**FDXACB1, Ferredoxin-fold anticodon-binding domain-containing protein 1 in Homo sapiens**

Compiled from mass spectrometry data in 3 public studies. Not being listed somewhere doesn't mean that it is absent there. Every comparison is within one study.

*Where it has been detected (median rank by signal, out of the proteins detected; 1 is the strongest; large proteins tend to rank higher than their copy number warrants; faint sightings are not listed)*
hCMEC/D3 cells	#300 of 3200 (1 study)

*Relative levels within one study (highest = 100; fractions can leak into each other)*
DND-41 cells 100, COG-LL-356h cells 79, MN-60 cells 78, MOLT-17 cells 75, down to TMD5 cells 31

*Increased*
CD34-positive hematopoietic stem cells from mobilized peripheral blood of healthy donors, expanded in vitro; 14 days on 2D polystyrene vs day 0: 1.8x (n=4)
CD34-positive hematopoietic stem cells from mobilized peripheral blood of healthy donors, expanded in vitro; 14 days on 3D PDMS scaffolds vs day 0: 1.9x (n=4)